## Tb927.7.6900 Sister chromatid cohesion protein 1 in Trypanosoma brucei

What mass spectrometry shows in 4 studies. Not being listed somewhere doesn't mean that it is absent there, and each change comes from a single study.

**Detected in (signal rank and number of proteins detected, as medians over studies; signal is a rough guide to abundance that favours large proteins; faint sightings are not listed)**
  cultured cells	rank 1500 of 3200 (2 studies, 1300 to 1800)
  bloodstream form	rank 2400 of 3900 (1 study)

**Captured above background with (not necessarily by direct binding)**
  anti-GFP pull-downs from bloodstream-form Trypanosoma brucei Lister 427 cells; 177R-TALE-YFP pull-down vs ingiR-TALE-YFP pull-down: quantified only in 177R-TALE (n=3)